## Ribosome-binding factor A (rbfA) in Mycolicibacterium smegmatis

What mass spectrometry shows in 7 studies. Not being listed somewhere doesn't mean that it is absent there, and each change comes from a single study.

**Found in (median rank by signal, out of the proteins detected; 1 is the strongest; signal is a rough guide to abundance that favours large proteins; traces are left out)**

cultured cells  no. 740 of 2800 (7 studies, 100 to 1200)

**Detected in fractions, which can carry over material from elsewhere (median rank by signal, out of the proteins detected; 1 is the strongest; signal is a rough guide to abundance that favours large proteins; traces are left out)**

cultured cells, ribosomes  no. 96 of 3100 (1 study)

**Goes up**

ΔaltRP deletion vs ΔaltRP complemented with the altRP operon, zinc-limited [cell lysates of Mycolicibacterium smegmatis mc2155 cultured in Sauton's medium without zinc supplementation]: 1.9x (n=5)
ΔaltRP deletion vs ΔaltRP complemented with the altRP operon, zinc-limited [ribosomes purified by sucrose cushion from Mycolicibacterium smegmatis mc2155 cultured in Sauton's medium without zinc supplementation]: 4.7x (n=5)